== Uncharacterized protein (LOC547734), Glycine max [I1L1Q3] ==

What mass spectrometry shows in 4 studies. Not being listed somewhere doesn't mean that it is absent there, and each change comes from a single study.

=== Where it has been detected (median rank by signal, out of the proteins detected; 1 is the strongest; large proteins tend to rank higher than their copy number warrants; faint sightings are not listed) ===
root; #1900 of 5500 (1 study)
radicle; #1900 of 3100 (1 study)
leaf; #4100 of 7200 (1 study)

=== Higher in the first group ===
leaves of soybean plants (Glycine max) | Tetranychus urticae infestation (21 days) vs not infested | quantified only in infested 21 days (n=3)

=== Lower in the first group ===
radicles of germinating soybean seeds | 50 mM CaCl2 vs water | 2.2-fold (n=3)